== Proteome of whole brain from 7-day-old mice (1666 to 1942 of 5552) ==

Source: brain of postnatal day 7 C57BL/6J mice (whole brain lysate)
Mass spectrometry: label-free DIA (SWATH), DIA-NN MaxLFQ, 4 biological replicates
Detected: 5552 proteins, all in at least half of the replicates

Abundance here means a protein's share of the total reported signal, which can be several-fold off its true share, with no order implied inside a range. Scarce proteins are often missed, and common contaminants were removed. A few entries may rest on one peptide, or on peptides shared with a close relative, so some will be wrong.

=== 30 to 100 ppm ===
2410002F23Rik (RIKEN cDNA 2410002F23 gene) [Q3TE80]; Aarsd1 (Alanyl-tRNA editing protein Aarsd1) [Q3THG9]; Acacb (Acetyl-CoA carboxylase 2) [E9Q4Z2]; Acadl (Long-chain specific acyl-CoA dehydrogenase, mitochondrial) [P51174]; Aco1 (Cytoplasmic aconitate hydratase) [P28271]; Acp2 (Lysosomal acid phosphatase) [P24638]; Acsl1/Acsl5 (Long-chain-fatty-acid--CoA ligase 1) [P41216]; Actn1 (Alpha-actinin-1) [Q7TPR4]; Adgrg1 (Adhesion G-protein coupled receptor G1) [Q8K209]; Adgrl3 (Adhesion G protein-coupled receptor L3) [Q80TS3]; Adk (Adenosine kinase) [P55264]; Agap2 (Arf-GAP with GTPase, ANK repeat and PH domain-containing protein 2) [Q3UHD9]; Ahcyl1 (S-adenosylhomocysteine hydrolase-like protein 1) [Q80SW1]; Ahi1 (Jouberin) [Q8K3E5]; Ano8 (Anoctamin-8) [Q6PB70]; Anp32e (Acidic leucine-rich nuclear phosphoprotein 32 family member E) [P97822]; Ap3s1 (AP-3 complex subunit sigma-1) [Q9DCR2]; Arhgef7 (Rho guanine nucleotide exchange factor 7) [Q9ES28]; Arl6ip1 (ADP-ribosylation factor-like protein 6-interacting protein 1) [Q9JKW0]; Arpc5l (Actin-related protein 2/3 complex subunit 5-like protein) [Q9D898]; Atp13a1 (Endoplasmic reticulum transmembrane helix translocase) [Q9EPE9]; Bcat1 (Branched-chain-amino-acid aminotransferase, cytosolic) [P24288]; Bclaf1 (Bcl-2-associated transcription factor 1) [Q8K019]; Bles03 (UPF0696 protein C11orf68 homolog) [Q8VD62]; Bola2 (BolA-like protein 2) [Q8BGS2]; Brk1 (Protein BRICK1) [Q91VR8]; Ca2 (Carbonic anhydrase 2) [P00920]; Cacna2d3 (Voltage-dependent calcium channel subunit alpha-2/delta-3) [Q9Z1L5]; Cacnb3/Cacnb4/Cacnb1 (Voltage-dependent L-type calcium channel subunit beta-3) [P54285].
Cad (Multifunctional protein CAD) [B2RQC6]; Camlg (Guided entry of tail-anchored proteins factor CAMLG) [P49070]; Caskin1 (Caskin-1) [Q6P9K8]; Ccar2 (Cell cycle and apoptosis regulator protein 2) [Q8VDP4]; Cdc42bpa/Cdc42bpb (Serine/threonine-protein kinase MRCK alpha) [Q3UU96]; Cdipt (CDP-diacylglycerol--inositol 3-phosphatidyltransferase) [Q8VDP6]; Clic1 (Chloride intracellular channel protein 1) [Q9Z1Q5]; Clip1/Clip2 (CAP-Gly domain-containing linker protein 1) [Q922J3]; Cnp (2',3'-cyclic-nucleotide 3'-phosphodiesterase) [P16330]; Cntfr (Ciliary neurotrophic factor receptor subunit alpha) [O88507]; Cops2 (COP9 signalosome complex subunit 2) [P61202]; Cops3 (COP9 signalosome complex subunit 3) [O88543]; Cops4 (COP9 signalosome complex subunit 4) [O88544]; Cplx2 (Complexin-2) [P84086]; Cpne5/Cpne8 (Copine-5) [Q8JZW4]; Cpt1a (Carnitine O-palmitoyltransferase 1, liver isoform) [P97742]; Crk (Adapter molecule crk) [Q64010]; Cryzl1 (Quinone oxidoreductase-like protein 1) [Q921W4]; Csk (Tyrosine-protein kinase CSK) [P41241]; Csnk1a1 (Casein kinase I isoform alpha) [Q8BK63]; Csnk2a2 (Casein kinase II subunit alpha') [O54833]; Dbnl (Drebrin-like protein) [Q62418]; Dbt (Lipoamide acyltransferase component of branched-chain alpha-keto acid dehydrogenase complex, mitochondrial) [P53395]; Dcaf7 (DDB1- and CUL4-associated factor 7) [P61963]; Dctn6 (Dynactin subunit 6) [Q9WUB4]; Dguok (Deoxyguanosine kinase, mitochondrial) [Q9QX60]; Dlg2 (Disks large homolog 2) [Q91XM9]; Dlg3 (Disks large homolog 3) [P70175]; Dpm1 (Dolichol-phosphate mannosyltransferase subunit 1) [O70152].
Drg2 (Developmentally-regulated GTP-binding protein 2) [Q9QXB9]; Dst/Macf1 (Dystonin) [Q91ZU6]; Dync1li2 (Cytoplasmic dynein 1 light intermediate chain 2) [Q6PDL0]; Ech1 (Delta(3,5)-Delta(2,4)-dienoyl-CoA isomerase, mitochondrial) [O35459]; Eci1 (Enoyl-CoA delta isomerase 1, mitochondrial) [P42125]; Eci2 (Enoyl-CoA delta isomerase 2) [Q9WUR2]; Eif3f (Eukaryotic translation initiation factor 3 subunit F) [Q9DCH4]; Eif3i (Eukaryotic translation initiation factor 3 subunit I) [Q9QZD9]; Eif3k (Eukaryotic translation initiation factor 3 subunit K) [Q9DBZ5]; Eif3m (Eukaryotic translation initiation factor 3 subunit M) [Q99JX4]; Eif4g2 (Eukaryotic translation initiation factor 4 gamma 2) [Q62448]; Elp1 (Elongator complex protein 1) [Q7TT37]; Emc2 (ER membrane protein complex subunit 2) [Q9CRD2]; Enoph1 (Enolase-phosphatase E1) [Q8BGB7]; Epb41l2 (Band 4.1-like protein 2) [O70318]; Ephb2/Epha7 (Ephrin type-B receptor 2) [P54763]; Erc1 (ELKS/Rab6-interacting/CAST family member 1) [Q99MI1]; Exoc2 (Exocyst complex component 2) [Q9D4H1]; Exoc4 (Exocyst complex component 4) [O35382]; Exoc8 (Exocyst complex component 8) [Q6PGF7]; Exog (Nuclease EXOG, mitochondrial) [Q8C163]; Fam136a (Protein FAM136A) [Q9CR98]; Fam210b (Protein FAM210B, mitochondrial) [Q9D8B6]; Far1 (Fatty acyl-CoA reductase 1) [Q922J9]; Fdft1 (Squalene synthase) [P53798]; Fgf12 (Fibroblast growth factor 12) [P61329]; Fgf13 (Fibroblast growth factor 13) [P70377]; Fsd1l (FSD1-like protein) [Q8BYN5]; Ftl1 (Ferritin light chain 1) [P29391].
G3bp1 (Ras GTPase-activating protein-binding protein 1) [P97855]; Gatd1 (Glutamine amidotransferase-like class 1 domain-containing protein 1) [Q8BFQ8]; Gatm (Glycine amidinotransferase, mitochondrial) [Q9D964]; Gba1 (Lysosomal acid glucosylceramidase) [P17439]; Gfus (GDP-L-fucose synthase) [P23591]; Ggt7 (Glutathione hydrolase 7) [Q99JP7]; Gk (Glycerol kinase) [Q64516]; GOLGA7B (Golgin subfamily A member 7B) [Q9D428]; Gpc1 (Glypican-1) [Q9QZF2]; Grhpr (Glyoxylate reductase/hydroxypyruvate reductase) [Q91Z53]; Guk1 (Guanylate kinase) [Q64520]; Hectd4 (HECT domain E3 ubiquitin protein ligase 4) [E9Q2E4]; Hexb (Beta-hexosaminidase subunit beta) [P20060]; Hmgcs2 (Hydroxymethylglutaryl-CoA synthase, mitochondrial) [P54869]; Hnrnpul1 (Heterogeneous nuclear ribonucleoprotein U-like protein 1) [Q8VDM6]; Hsd17b11 (Estradiol 17-beta-dehydrogenase 11) [Q9EQ06]; Hspa13 (Heat shock 70 kDa protein 13) [Q8BM72]; Hspbp1 (Hsp70-binding protein 1) [Q99P31]; Htra2 (Serine protease HTRA2, mitochondrial) [Q9JIY5]; Idi1 (Isopentenyl-diphosphate Delta-isomerase 1) [P58044]; Inpp4a (Inositol polyphosphate-4-phosphatase type I A) [Q9EPW0]; Kalrn/Trio (Kalirin) [A2CG49]; Kars1 (Lysine--tRNA ligase) [Q99MN1]; Kcnd2 (A-type voltage-gated potassium channel KCND2) [Q9Z0V2]; Kctd16/Kctd12 (BTB/POZ domain-containing protein KCTD16) [Q5DTY9]; Kpna3 (Importin subunit alpha-4) [O35344]; Kpna4/Kpna3 (Importin subunit alpha-3) [O35343]; Kpna6/Kpna1 (Importin subunit alpha-7) [O35345]; Lamp2 (Lysosome-associated membrane glycoprotein 2) [P17047].
Lamtor3 (Ragulator complex protein LAMTOR3) [O88653]; Lars1 (Leucine--tRNA ligase, cytoplasmic) [Q8BMJ2]; Lbr (Delta(14)-sterol reductase LBR) [Q3U9G9]; Lgi1 (Leucine-rich glioma-inactivated protein 1) [Q9JIA1]; Lman2 (Vesicular integral-membrane protein VIP36) [Q9DBH5]; Lpcat1 (Lysophosphatidylcholine acyltransferase 1) [Q3TFD2]; Lrrc4b (Leucine-rich repeat-containing protein 4B) [P0C192]; Lsm4 (U6 snRNA-associated Sm-like protein LSm4) [Q9QXA5]; Luc7l2/Luc7l (Putative RNA-binding protein Luc7-like 2) [Q7TNC4]; Lyrm4 (LYR motif-containing protein 4) [Q8K215]; Lzic (Protein LZIC) [Q8K3C3]; M6pr (Cation-dependent mannose-6-phosphate receptor) [P24668]; Map1s (Microtubule-associated protein 1S) [Q8C052]; Mars1 (Methionine--tRNA ligase, cytoplasmic) [Q68FL6]; Mat2a (S-adenosylmethionine synthase isoform type-2) [Q3THS6]; Mat2b (Methionine adenosyltransferase 2 subunit beta) [Q99LB6]; Mcat (Malonyl-CoA-acyl carrier protein transacylase, mitochondrial) [Q8R3F5]; Mdp1 (Magnesium-dependent phosphatase 1) [Q9D967]; Mff (Mitochondrial fission factor) [Q6PCP5]; Mpp2 (MAGUK p55 subfamily member 2) [Q9WV34]; Mras (Ras-related protein M-Ras) [O08989]; Mrpl19 (Large ribosomal subunit protein bL19m) [Q9D338]; Mrpl4 (Large ribosomal subunit protein uL4m) [Q9DCU6]; Mrps23 (Small ribosomal subunit protein mS23) [Q8VE22]; Mrps34 (Small ribosomal subunit protein mS34) [Q9JIK9]; Msmo1 (Methylsterol monooxygenase 1) [Q9CRA4]; Mta2 (Metastasis-associated protein MTA2) [Q9R190]; Mvd (Diphosphomevalonate decarboxylase) [Q99JF5]; Myo1b (Unconventional myosin-Ib) [P46735].
Naa15 (N-alpha-acetyltransferase 15, NatA auxiliary subunit) [Q80UM3]; Nampt (Nicotinamide phosphoribosyltransferase) [Q99KQ4]; Ndufv3 (NADH dehydrogenase [ubiquinone] flavoprotein 3, mitochondrial) [Q8BK30]; Necab1 (N-terminal EF-hand calcium-binding protein 1) [Q8BG18]; Nell2 (Protein kinase C-binding protein NELL2) [Q61220]; Neo1 (Neogenin) [P97798]; Nherf1 (Na(+)/H(+) exchange regulatory cofactor NHE-RF1) [P70441]; Nif3l1 (NIF3-like protein 1) [Q9EQ80]; Nlgn3 (Neuroligin-3) [Q8BYM5]; Nmral1 (NmrA-like family domain-containing protein 1) [Q8K2T1]; Nolc1 (Nucleolar and coiled-body phosphoprotein 1) [E9Q5C9]; Nop58 (Nucleolar protein 58) [Q6DFW4]; Nova2/Nova1 (RNA-binding protein Nova-2) [A0A1W2P872]; Nrdc (Nardilysin) [Q8BHG1]; Nrp2 (Neuropilin-2) [O35375]; Nt5c3b (7-methylguanosine phosphate-specific 5'-nucleotidase) [Q3UFY7]; Nucb1 (Nucleobindin-1) [Q02819]; Olfm1 (Noelin) [O88998]; Omg (Oligodendrocyte-myelin glycoprotein) [Q63912]; Osbpl1a (Oxysterol-binding protein-related protein 1) [Q91XL9]; Ostc (Oligosaccharyltransferase complex subunit OSTC) [Q78XF5]; Paip1 (Polyadenylate-binding protein-interacting protein 1) [Q8VE62]; Pak3 (Serine/threonine-protein kinase PAK 3) [Q61036]; Pam16 (Mitochondrial import inner membrane translocase subunit TIM16) [Q9CQV1]; Pcmt1 (Protein-L-isoaspartate(D-aspartate) O-methyltransferase) [P23506]; Pcyox1 (Prenylcysteine oxidase 1) [Q9CQF9]; Pdcd10 (Programmed cell death protein 10) [Q8VE70]; Pdcd6 (Programmed cell death protein 6) [P12815]; Pex19 (Peroxisomal biogenesis factor 19) [Q8VCI5].
Pex6 (Peroxisomal ATPase PEX6) [Q99LC9]; Pgm3 (Phosphoacetylglucosamine mutase) [Q9CYR6]; Pigk (GPI-anchor transamidase) [Q9CXY9]; Pip4k2b (Phosphatidylinositol 5-phosphate 4-kinase type-2 beta) [Q80XI4]; Plec (Plectin) [Q9QXS1]; Plpbp (Pyridoxal phosphate homeostasis protein) [Q9Z2Y8]; Plxna2 (Plexin-A2) [P70207]; Pnn (Pinin) [O35691]; Poldip2 (Polymerase delta-interacting protein 2) [Q91VA6]; Ppm1a (Protein phosphatase 1A) [P49443]; Ppm1g (Protein phosphatase 1G) [Q61074]; Ppp1r21 (Protein phosphatase 1 regulatory subunit 21) [Q3TDD9]; Ppp2r5e (Serine/threonine-protein phosphatase 2A 56 kDa regulatory subunit epsilon isoform) [Q61151]; Ppp5c (Serine/threonine-protein phosphatase 5) [Q60676]; Prepl (Prolyl endopeptidase-like) [Q8C167]; Prkar1a (cAMP-dependent protein kinase type I-alpha regulatory subunit) [Q9DBC7]; Prkce (Protein kinase C epsilon type) [P16054]; Prr36 (Proline-rich 36) [E9PV26]; Psd (PH and SEC7 domain-containing protein 1) [Q5DTT2]; Psd3 (PH and SEC7 domain-containing protein 3) [Q2PFD7]; Ptprd (Receptor-type tyrosine-protein phosphatase delta) [Q64487]; Ptprn2 (Receptor-type tyrosine-protein phosphatase N2) [P80560]; Purg (Purine-rich element-binding protein gamma) [Q8R4E6]; Qki (KH domain-containing RNA-binding protein QKI) [Q9QYS9]; Rab33b/Rab33a (Ras-related protein Rab-33B) [O35963]; Rab4b (Ras-related protein Rab-4B) [Q91ZR1]; Rab8b (Ras-related protein Rab-8B) [P61028]; Rabif (Guanine nucleotide exchange factor MSS4) [Q91X96]; Rangap1 (Ran GTPase-activating protein 1) [P46061].
Rap1gap2 (Rap1 GTPase-activating protein 2) [Q5SVL6]; Rars1 (Arginine--tRNA ligase, cytoplasmic) [Q9D0I9]; Rbm25 (RNA-binding protein 25) [B2RY56]; Rbp1 (Retinol-binding protein 1) [Q00915]; Rcc2 (Protein RCC2) [Q8BK67]; Rcn2 (Reticulocalbin-2) [Q8BP92]; Rdh14 (Retinol dehydrogenase 14) [Q9ERI6]; Rdx (Radixin) [P26043]; Reep2 (Receptor expression-enhancing protein 2) [Q8VCD6]; Retreg3 (Reticulophagy regulator 3) [Q9CQV4]; Rgs17 (Regulator of G-protein signaling 17) [Q9QZB0]; Rhoa (Transforming protein RhoA) [Q9QUI0]; Rnf14 (E3 ubiquitin-protein ligase RNF14) [Q9JI90]; Rph3a (Rabphilin-3A) [P47708]; S100a13 (Protein S100-A13) [P97352]; Sacm1l (Phosphatidylinositol-3-phosphatase SAC1) [Q9EP69]; Scn3b (Sodium channel regulatory subunit beta-3) [Q8BHK2]; Scoc (Short coiled-coil protein) [Q78YZ6]; Sdhd (Succinate dehydrogenase [ubiquinone] cytochrome b small subunit, mitochondrial) [Q9CXV1]; Sec22b (Vesicle-trafficking protein SEC22b) [O08547]; Sema7a (Semaphorin-7A) [Q9QUR8]; Serbp1 (SERPINE1 mRNA-binding protein 1) [Q9CY58]; Sestd1 (SEC14 domain and spectrin repeat-containing protein 1) [Q80UK0]; Sh3glb1 (Endophilin-B1) [Q9JK48]; Sh3glb2/Sh3glb1 (Endophilin-B2) [Q8R3V5]; Shroom2/Shroom4 (Protein Shroom2) [A2ALU4]; Slc27a1 (Long-chain fatty acid transport protein 1) [Q60714]; Slc6a17 (Sodium-dependent neutral amino acid transporter SLC6A17) [Q8BJI1]; Smap2 (Stromal membrane-associated protein 2) [Q7TN29].
Smarcb1 (SWI/SNF-related matrix-associated actin-dependent regulator of chromatin subfamily B member 1) [Q9Z0H3]; Smpd3 (Sphingomyelin phosphodiesterase 3) [Q9JJY3]; Smu1 (WD40 repeat-containing protein SMU1) [Q3UKJ7]; Snrnp40 (U5 small nuclear ribonucleoprotein 40 kDa protein) [Q6PE01]; Snrpb2 (U2 small nuclear ribonucleoprotein B'') [Q9CQI7]; Snrpe (Small nuclear ribonucleoprotein E) [P62305]; Snx27 (Sorting nexin-27) [Q3UHD6]; Snx6 (Sorting nexin-6) [Q6P8X1]; Son (Protein SON) [Q9QX47]; Spag9/Mapk8ip3 (C-Jun-amino-terminal kinase-interacting protein 4) [Q58A65]; Spcs3 (Signal peptidase complex subunit 3) [Q6ZWQ7]; Ssrp1 (FACT complex subunit SSRP1) [Q08943]; Strip1 (Striatin-interacting protein 1) [Q8C079]; Surf4 (Surfeit locus protein 4) [Q64310]; Sv2b (Synaptic vesicle glycoprotein 2B) [Q8BG39]; Syt7 (Synaptotagmin-7) [Q9R0N7]; Tars1 (Threonine--tRNA ligase 1, cytoplasmic) [Q9D0R2]; Tax1bp3 (Tax1-binding protein 3) [Q9DBG9]; Tenm4/Tenm1/Tenm3 (Teneurin-4) [Q3UHK6]; Thoc2 (THO complex subunit 2) [B1AZI6]; Timm8a1 (Mitochondrial import inner membrane translocase subunit Tim8 A) [Q9WVA2]; Tmem70 (Transmembrane protein 70, mitochondrial) [Q921N7]; Tmsb4x/Tmsb10 (Thymosin beta-4) [P20065]; Tollip (Toll-interacting protein) [Q9QZ06]; Tpbg (Trophoblast glycoprotein) [Q9Z0L0]; Tppp3 (Tubulin polymerization-promoting protein family member 3) [Q9CRB6]; Tsg101 (Tumor susceptibility gene 101 protein) [Q61187]; Tspan6 (Tetraspanin-6) [O70401]; Txndc5 (Thioredoxin domain-containing protein 5) [Q91W90].
Uba5 (Ubiquitin-like modifier-activating enzyme 5) [Q8VE47]; Ube2o ((E3-independent) E2 ubiquitin-conjugating enzyme UBE2O) [Q6ZPJ3]; Ubl5 (Ubiquitin-like protein 5) [Q9EPV8]; Ufc1 (Ubiquitin-fold modifier-conjugating enzyme 1) [Q9CR09]; Ugp2 (UTP--glucose-1-phosphate uridylyltransferase) [Q91ZJ5]; Upf1 (Regulator of nonsense transcripts 1) [Q9EPU0]; Uso1 (General vesicular transport factor p115) [Q9Z1Z0]; Vars1 (Valine--tRNA ligase) [Q9Z1Q9]; Vps45 (Vacuolar protein sorting-associated protein 45) [P97390]; Vps4a (Vacuolar protein sorting-associated protein 4A) [Q8VEJ9]; Vti1b (Vesicle transport through interaction with t-SNAREs homolog 1B) [O88384]; Xpo1 (Exportin-1) [Q6P5F9]; Ybx3 (Y-box-binding protein 3) [Q9JKB3]; Znf207 (BUB3-interacting and GLEBS motif-containing protein ZNF207) [Q9JMD0]; Znf326 (DBIRD complex subunit ZNF326) [O88291]; Znf428 (Zinc finger protein 428) [Q8C1M2].